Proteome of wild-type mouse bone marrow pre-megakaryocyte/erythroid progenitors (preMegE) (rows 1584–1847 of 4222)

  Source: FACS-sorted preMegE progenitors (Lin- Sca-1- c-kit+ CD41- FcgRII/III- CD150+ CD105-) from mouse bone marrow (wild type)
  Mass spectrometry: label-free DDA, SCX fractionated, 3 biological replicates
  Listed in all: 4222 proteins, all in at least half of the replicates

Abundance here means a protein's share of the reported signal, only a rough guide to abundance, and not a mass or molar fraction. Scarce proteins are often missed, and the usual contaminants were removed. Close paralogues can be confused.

Rank,Gene,Protein name,Amount (ppm),Found in
1584,Hmox2,Heme oxygenase 2,74,3/3
1585,Rif1,Telomere-associated protein RIF1,74,3/3
1586,Dcaf8,DDB1- and CUL4-associated factor 8,74,3/3
1587,Larp7,La-related protein 7,73,3/3
1588,Nol10,Nucleolar protein 10,73,3/3
1589,Prkcd,Protein kinase C delta type,73,3/3
1590,Ilkap,Integrin-linked kinase-associated serine/threonine phosphatase 2C,73,3/3
1591,Grpel1,"GrpE protein homolog 1, mitochondrial",73,3/3
1592,Mvp,Major vault protein,73,3/3
1593,Spcs3,Signal peptidase complex subunit 3,73,3/3
1594,Wbp11,WW domain-binding protein 11,73,3/3
1595,Ssr4,Translocon-associated protein subunit delta,73,3/3
1596,Vac14,Protein VAC14 homolog,73,3/3
1597,Gsr,"Glutathione reductase, mitochondrial",73,3/3
1598,Pfdn6,Prefoldin subunit 6,72,3/3
1599,Wdr43,WD repeat-containing protein 43,72,3/3
1600,Ncaph,Condensin complex subunit 2,72,3/3
1601,Rbm28,RNA-binding protein 28,72,3/3
1602,Ndufa12,NADH dehydrogenase [ubiquinone] 1 alpha subcomplex subunit 12,72,3/3
1603,Tbc1d15,TBC1 domain family member 15,72,3/3
1604,Chil3,Chitinase-like protein 3,72,3/3
1605,Slc25a13,"Electrogenic aspartate/glutamate antiporter SLC25A13, mitochondrial",72,3/3
1606,Skic3,Superkiller complex protein 3,72,3/3
1607,Lancl2,LanC-like protein 2,72,3/3
1608,Itga6,Integrin alpha-6,72,3/3
1609,Sp1,Transcription factor Sp1,71,3/3
1610,Paf1,RNA polymerase II-associated factor 1 homolog,71,3/3
1611,Emg1,Ribosomal RNA small subunit methyltransferase NEP1,71,3/3
1612,Gfi1b,Zinc finger protein Gfi-1b,71,3/3
1613,Mad2l1,Mitotic spindle assembly checkpoint protein MAD2A,71,3/3
1614,Pip4k2b,Phosphatidylinositol 5-phosphate 4-kinase type-2 beta,71,3/3
1615,Mecp2,Methyl-CpG-binding protein 2,70,3/3
1616,Bccip,BRCA2 and CDKN1A-interacting protein,70,3/3
1617,Uba3,NEDD8-activating enzyme E1 catalytic subunit,70,3/3
1618,Utp20,Small subunit processome component 20 homolog,70,3/3
1619,Glrx5,"Glutaredoxin-related protein 5, mitochondrial",70,3/3
1620,Aldh16a1,Aldehyde dehydrogenase family 16 member A1,70,3/3
1621,Atf7ip,Activating transcription factor 7-interacting protein 1,70,3/3
1622,Rrp1b,Ribosomal RNA processing protein 1 homolog B,70,3/3
1623,Memo1,Protein MEMO1,70,3/3
1624,Ppa2,"Inorganic pyrophosphatase 2, mitochondrial",69,3/3
1625,Rab2a,Ras-related protein Rab-2A,69,3/3
1626,Git2,ARF GTPase-activating protein GIT2,69,3/3
1627,Ubr7,Putative E3 ubiquitin-protein ligase UBR7,69,3/3
1628,Mre11,Double-strand break repair protein MRE11,69,3/3
1629,Acaa1a/Acaa1b,"3-ketoacyl-CoA thiolase A, peroxisomal",69,3/3
1630,Acsl1,Long-chain-fatty-acid--CoA ligase 1,69,3/3
1631,Polr1a,DNA-directed RNA polymerase I subunit RPA1,69,3/3
1632,Trmt2a,tRNA (uracil-5-)-methyltransferase homolog A,69,3/3
1633,Syne3,Nesprin-3,69,3/3
1634,Csnk2a2,Casein kinase II subunit alpha',69,3/3
1635,Gstz1,Maleylacetoacetate isomerase,69,3/3
1636,Metap1,Methionine aminopeptidase 1,69,3/3
1637,Cnpy2,Protein canopy homolog 2,69,3/3
1638,Cisd2,CDGSH iron-sulfur domain-containing protein 2,69,3/3
1639,Ubqln1,Ubiquilin-1,69,3/3
1640,Ahcyl1,S-adenosylhomocysteine hydrolase-like protein 1,69,3/3
1641,Copg2,Coatomer subunit gamma-2,68,3/3
1642,Scaf4,SR-related and CTD-associated factor 4,68,3/3
1643,Exosc8,Exosome complex component RRP43,68,3/3
1644,Casp8,Caspase-8,68,3/3
1645,Bcat2,"Branched-chain-amino-acid aminotransferase, mitochondrial",68,3/3
1646,Zfpm1,Zinc finger protein ZFPM1,68,3/3
1647,Gtf2f1,General transcription factor IIF subunit 1,68,3/3
1648,Itga4,Integrin alpha-4,68,3/3
1649,Drap1,Dr1-associated corepressor,68,3/3
1650,Dctn4,Dynactin subunit 4,68,3/3
1651,Atp2b4,Plasma membrane calcium-transporting ATPase 4,68,3/3
1652,Mecr,"Enoyl-[acyl-carrier-protein] reductase, mitochondrial",68,3/3
1653,Ctps1,CTP synthase 1,68,3/3
1654,Hnrnph2,Heterogeneous nuclear ribonucleoprotein H2,67,3/3
1655,Fkbp1a,Peptidyl-prolyl cis-trans isomerase FKBP1A,67,3/3
1656,Sap18,Histone deacetylase complex subunit SAP18,67,3/3
1657,Emd,Emerin,67,3/3
1658,Wtap,Pre-mRNA-splicing regulator WTAP,67,3/3
1659,Nudcd2,NudC domain-containing protein 2,67,3/3
1660,Naga,Alpha-N-acetylgalactosaminidase,67,3/3
1661,Runx1,Runt-related transcription factor 1,67,3/3
1662,Gvin1,Interferon-induced very large GTPase 1,67,3/3
1663,Cwc27,Spliceosome-associated protein CWC27 homolog,67,3/3
1664,Rnaseh2b,Ribonuclease H2 subunit B,67,3/3
1665,Pelp1,"Proline-, glutamic acid- and leucine-rich protein 1",67,3/3
1666,Dapp1,Dual adapter for phosphotyrosine and 3-phosphotyrosine and 3-phosphoinositide,67,3/3
1667,Arfgap2,ADP-ribosylation factor GTPase-activating protein 2,67,3/3
1668,Mpst,3-mercaptopyruvate sulfurtransferase,67,3/3
1669,Ppih,Peptidyl-prolyl cis-trans isomerase H,66,3/3
1670,Cwf19l1,CWF19-like protein 1,66,3/3
1671,Isoc2a,Isochorismatase domain-containing protein 2A,66,3/3
1672,Marcks,Myristoylated alanine-rich C-kinase substrate,66,3/3
1673,Lsm7,U6 snRNA-associated Sm-like protein LSm7,66,3/3
1674,Ech1,"Delta(3,5)-Delta(2,4)-dienoyl-CoA isomerase, mitochondrial",66,3/3
1675,Cmpk2,"UMP-CMP kinase 2, mitochondrial",66,3/3
1676,Polr2i,DNA-directed RNA polymerase II subunit RPB9,66,3/3
1677,Nipbl,Nipped-B-like protein,66,3/3
1678,Nle1,Notchless protein homolog 1,65,3/3
1679,Cpne3,Copine-3,65,3/3
1680,Cab39,Calcium-binding protein 39,65,3/3
1681,Dync1li1,Cytoplasmic dynein 1 light intermediate chain 1,65,3/3
1682,Denr,Density-regulated protein,65,3/3
1683,Exosc3,Exosome complex component RRP40,65,3/3
1684,Atp5mk,"ATP synthase F(0) complex subunit k, mitochondrial",65,3/3
1685,Ogfr,Opioid growth factor receptor,65,3/3
1686,Myo1c,Unconventional myosin-Ic,65,3/3
1687,Pogz,Pogo transposable element with ZNF domain,65,3/3
1688,Ikzf1,DNA-binding protein Ikaros,65,3/3
1689,Slc25a1,"Tricarboxylate transport protein, mitochondrial",65,3/3
1690,Trrap,Transformation/transcription domain-associated protein,65,3/3
1691,Pitpnb,Phosphatidylinositol transfer protein beta isoform,65,3/3
1692,Spag7,Sperm-associated antigen 7,65,3/3
1693,Hat1,Histone acetyltransferase type B catalytic subunit,65,3/3
1694,Uba7,Ubiquitin-like modifier-activating enzyme 7,65,3/3
1695,Mapre2,Microtubule-associated protein RP/EB family member 2,65,3/3
1696,Stxbp1,Syntaxin-binding protein 1,65,3/3
1697,Znf706,Zinc finger protein 706,65,3/3
1698,Pccb,"Propionyl-CoA carboxylase beta chain, mitochondrial",65,3/3
1699,Bax,Apoptosis regulator BAX,64,3/3
1700,Bcl2l13,Bcl-2-like protein 13,64,3/3
1701,Kif4,Chromosome-associated kinesin KIF4,64,3/3
1702,Nt5c,"5'(3')-deoxyribonucleotidase, cytosolic type",64,3/3
1703,Slc25a11,Mitochondrial 2-oxoglutarate/malate carrier protein,64,3/3
1704,Kdm3b,Lysine-specific demethylase 3B,64,3/3
1705,Mbd3,Methyl-CpG-binding domain protein 3,64,3/3
1706,Phf3,PHD finger protein 3,64,3/3
1707,Slc25a24,Mitochondrial adenyl nucleotide antiporter SLC25A24,64,3/3
1708,Parvg,Gamma-parvin,64,3/3
1709,Xpc,DNA repair protein complementing XP-C cells homolog,64,3/3
1710,Afg3l2,Mitochondrial inner membrane m-AAA protease component AFG3L2,64,3/3
1711,P10404,MLV-related proviral Env polyprotein,64,3/3
1712,Bag1,BAG family molecular chaperone regulator 1,64,3/3
1713,Cul3,Cullin-3,64,3/3
1714,Eif2b3,Translation initiation factor eIF2B subunit gamma,64,3/3
1715,Ppp2r1b,Serine/threonine-protein phosphatase 2A 65 kDa regulatory subunit A beta isoform,64,3/3
1716,Smad2,Mothers against decapentaplegic homolog 2,63,3/3
1717,Plpbp,Pyridoxal phosphate homeostasis protein,63,3/3
1718,Ipo7,Importin-7,63,3/3
1719,Ncapg,"Non-SMC condensin I complex, subunit G",63,3/3
1720,Mta3,Metastasis-associated protein MTA3,63,3/3
1721,Osgep,tRNA N6-adenosine threonylcarbamoyltransferase,63,3/3
1722,Rsrc2,Arginine/serine-rich coiled-coil protein 2,63,3/3
1723,Pdk3,"[Pyruvate dehydrogenase (acetyl-transferring)] kinase isozyme 3, mitochondrial",63,3/3
1724,Isg20l2,Interferon-stimulated 20 kDa exonuclease-like 2,62,3/3
1725,Ripk3,Receptor-interacting serine/threonine-protein kinase 3,62,3/3
1726,Cmtr1,Cap-specific mRNA (nucleoside-2'-O-)-methyltransferase 1,62,3/3
1727,Gss,Glutathione synthetase,62,3/3
1728,Ap1m1,AP-1 complex subunit mu-1,62,3/3
1729,Lamtor5,Ragulator complex protein LAMTOR5,62,3/3
1730,Dis3l2,DIS3-like exonuclease 2,62,3/3
1731,Cetn2,Centrin-2,62,3/3
1732,Bcl11a,BCL11 transcription factor A,62,3/3
1733,Erbin,Erbin,62,3/3
1734,Ago2,Protein argonaute-2,62,3/3
1735,Ylpm1,YLP motif-containing protein 1,62,3/3
1736,Gsdmd,Gasdermin-D,61,3/3
1737,Eed,Polycomb protein EED,61,3/3
1738,Steap3,Metalloreductase STEAP3,61,3/3
1739,Pxn,Paxillin,61,3/3
1740,Arf6,ADP-ribosylation factor 6,61,3/3
1741,Ddi2,Protein DDI1 homolog 2,61,3/3
1742,Apbb1ip,Amyloid beta A4 precursor protein-binding family B member 1-interacting protein,61,3/3
1743,Trmt5,tRNA (guanine(37)-N(1))-methyltransferase,61,3/3
1744,Iah1,Isoamyl acetate-hydrolyzing esterase 1 homolog,61,3/3
1745,Emc1,ER membrane protein complex subunit 1,61,3/3
1746,Glg1,Golgi apparatus protein 1,61,3/3
1747,Rnaset2,Ribonuclease T2,61,3/3
1748,Zmym2,Zinc finger MYM-type protein 2,61,3/3
1749,Prmt3,Protein arginine N-methyltransferase 3,60,3/3
1750,Actr1b,Beta-centractin,60,3/3
1751,Gfm1,"Elongation factor G, mitochondrial",60,3/3
1752,Pgm2l1,"Glucose 1,6-bisphosphate synthase",60,3/3
1753,Mrpl13,Large ribosomal subunit protein uL13m,60,3/3
1754,Timm50,Mitochondrial import inner membrane translocase subunit TIM50,60,3/3
1755,Ppp6c,Serine/threonine-protein phosphatase 6 catalytic subunit,60,3/3
1756,Znrd2,Protein ZNRD2,60,3/3
1757,Wac,WW domain-containing adapter protein with coiled-coil,60,3/3
1758,Usp19,Ubiquitin carboxyl-terminal hydrolase 19,60,3/3
1759,Atp6v1h,V-type proton ATPase subunit H,60,3/3
1760,Exosc5,Exosome complex component RRP46,60,3/3
1761,Ppp4r3a,Serine/threonine-protein phosphatase 4 regulatory subunit 3A,60,3/3
1762,Rbm12,RNA-binding protein 12,60,3/3
1763,Actn1,Alpha-actinin-1,59,3/3
1764,Mapkapk2,MAP kinase-activated protein kinase 2,59,3/3
1765,Bptf,Bromodomain PHD finger transcription factor,59,3/3
1766,Sar1a,Small COPII coat GTPase SAR1A,59,3/3
1767,Rbbp6,E3 ubiquitin-protein ligase RBBP6,59,3/3
1768,Bola2,BolA-like protein 2,59,3/3
1769,Trim25,E3 ubiquitin/ISG15 ligase TRIM25,59,3/3
1770,Taf10,Transcription initiation factor TFIID subunit 10,59,3/3
1771,Vps29,Vacuolar protein sorting-associated protein 29,59,3/3
1772,Kansl3,KAT8 regulatory NSL complex subunit 3,59,3/3
1773,Rprd2,Regulation of nuclear pre-mRNA domain-containing protein 2,59,3/3
1774,Sh3gl1,Endophilin-A2,59,3/3
1775,Usp10,Ubiquitin carboxyl-terminal hydrolase 10,59,3/3
1776,Utp6,U3 small nucleolar RNA-associated protein 6 homolog,58,3/3
1777,Tsr1,Pre-rRNA-processing protein TSR1 homolog,58,3/3
1778,Riox2,Ribosomal oxygenase 2,58,3/3
1779,Sec23ip,SEC23-interacting protein,58,3/3
1780,Erg,Transcriptional regulator ERG,58,3/3
1781,Qrich1,Transcriptional regulator QRICH1,58,3/3
1782,Tuba8,Tubulin alpha-8 chain,58,3/3
1783,Atp13a1,Endoplasmic reticulum transmembrane helix translocase,58,3/3
1784,Ppil2,RING-type E3 ubiquitin-protein ligase PPIL2,58,3/3
1785,Def6,Differentially expressed in FDCP 6,58,3/3
1786,Srcap,Snf2-related CREBBP activator protein,57,3/3
1787,Gata2,Endothelial transcription factor GATA-2,57,3/3
1788,Ppp6r1,Serine/threonine-protein phosphatase 6 regulatory subunit 1,57,3/3
1789,Macf1,Actin cross-linking family 7,57,3/3
1790,Mad2l1bp,MAD2L1-binding protein,57,2/3
1791,Nosip,Nitric oxide synthase-interacting protein,57,3/3
1792,Pbx1,Pre-B-cell leukemia transcription factor 1,57,3/3
1793,Ezh2,Histone-lysine N-methyltransferase EZH2,57,3/3
1794,Isy1,Pre-mRNA-splicing factor ISY1 homolog,57,3/3
1795,Tal1,T-cell acute lymphocytic leukemia protein 1 homolog,57,3/3
1796,Rbx1,E3 ubiquitin-protein ligase RBX1,57,3/3
1797,Pwp1,Periodic tryptophan protein 1 homolog,57,3/3
1798,Ubxn7,UBX domain-containing protein 7,57,3/3
1799,Nadk2,"NAD kinase 2, mitochondrial",57,3/3
1800,Ap2s1,AP-2 complex subunit sigma,57,3/3
1801,Tma7,Translation machinery-associated protein 7,57,3/3
1802,Ptk2b,Protein-tyrosine kinase 2-beta,57,3/3
1803,Adprh,ADP-ribosylhydrolase ARH1,56,3/3
1804,Rcn2,Reticulocalbin-2,56,3/3
1805,Stat5b,Signal transducer and activator of transcription 5B,56,3/3
1806,Nup107,Nuclear pore complex protein Nup107,56,3/3
1807,Ndufb7,NADH dehydrogenase [ubiquinone] 1 beta subcomplex subunit 7,56,3/3
1808,Grwd1,Glutamate-rich WD repeat-containing protein 1,56,3/3
1809,Ktn1,Kinectin,56,3/3
1810,Heatr3,HEAT repeat-containing protein 3,56,3/3
1811,Aldh1l1,Cytosolic 10-formyltetrahydrofolate dehydrogenase,56,3/3
1812,Dnajb11,DnaJ homolog subfamily B member 11,56,3/3
1813,Ptms,Parathymosin,56,3/3
1814,Dnajc11,DnaJ homolog subfamily C member 11,56,3/3
1815,Rfc5,Replication factor C subunit 5,56,3/3
1816,M6pr,Cation-dependent mannose-6-phosphate receptor,56,3/3
1817,Atad1,Outer mitochondrial transmembrane helix translocase,55,3/3
1818,Thyn1,Thymocyte nuclear protein 1,55,3/3
1819,Chaf1b,Chromatin assembly factor 1 subunit B,55,3/3
1820,Itgal,Integrin alpha-L,55,3/3
1821,Dmap1,DNA methyltransferase 1-associated protein 1,55,3/3
1822,Bod1l,Biorientation of chromosomes in cell division protein 1-like 1,55,3/3
1823,Akr7a2,Aflatoxin B1 aldehyde reductase member 2,55,3/3
1824,Nploc4,Nuclear protein localization protein 4 homolog,55,3/3
1825,Mis18bp1,Mis18-binding protein 1,55,3/3
1826,Cpt2,"Carnitine O-palmitoyltransferase 2, mitochondrial",55,3/3
1827,Nup37,Nucleoporin Nup37,55,3/3
1828,Ankfy1,Rabankyrin-5,55,3/3
1829,Ebna1bp2,Probable rRNA-processing protein EBP2,55,3/3
1830,Dtx3l,E3 ubiquitin-protein ligase DTX3L,55,3/3
1831,Ndufb9,NADH dehydrogenase [ubiquinone] 1 beta subcomplex subunit 9,55,3/3
1832,Ipo4,Importin-4,55,3/3
1833,Nt5dc1,5'-nucleotidase domain-containing protein 1,55,3/3
1834,Ndufb11,"NADH dehydrogenase [ubiquinone] 1 beta subcomplex subunit 11, mitochondrial",55,3/3
1835,Lims1,LIM and senescent cell antigen-like-containing domain protein 1,55,3/3
1836,Esyt2,Extended synaptotagmin-2,55,3/3
1837,Ndufb4,NADH dehydrogenase [ubiquinone] 1 beta subcomplex subunit 4,55,3/3
1838,Dr1,Protein Dr1,55,3/3
1839,Ddt,D-dopachrome decarboxylase,55,3/3
1840,Mtch2,Mitochondrial carrier homolog 2,55,3/3
1841,Cd44,CD44 antigen,55,3/3
1842,Pus10,tRNA pseudouridine synthase Pus10,54,3/3
1843,Vbp1,Prefoldin subunit 3,54,3/3
1844,Lypla1,Acyl-protein thioesterase 1,54,3/3
1845,Plxnc1,Plexin-C1,54,3/3
1846,Nras,GTPase NRas,54,3/3
1847,Rreb1,Ras-responsive element-binding protein 1,54,3/3